# TGGT1_215910 Bacterial alpha-2-macroglobulin MG10 domain-containing protein, Toxoplasma gondii

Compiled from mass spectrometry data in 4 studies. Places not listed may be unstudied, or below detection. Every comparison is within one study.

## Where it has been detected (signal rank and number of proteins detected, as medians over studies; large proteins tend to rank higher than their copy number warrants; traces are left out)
• tachyzoites | no. 790 of 4800 (2 studies, 660 to 920)
• cultured cells | no. 790 of 2600 (1 study)

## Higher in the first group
• iron depletion (deferoxamine) vs control, in Toxoplasma gondii GT1 tachyzoites purified from infected human foreskin fibroblast cultures: 1.7x (n=3)
• 1% oxygen vs 21% oxygen, in parasites with wild-type TgPRO, in Toxoplasma gondii tachyzoites (RH dKU80 background) complemented with TgPRO, grown in human fibroblasts and isolated: 1.6x (n=3)
• 1% oxygen vs 21% oxygen, in parasites with RNA-binding-deficient TgPRO mutant, in Toxoplasma gondii tachyzoites (RH dKU80 background) complemented with TgPRO, grown in human fibroblasts and isolated: 1.4x (n=3)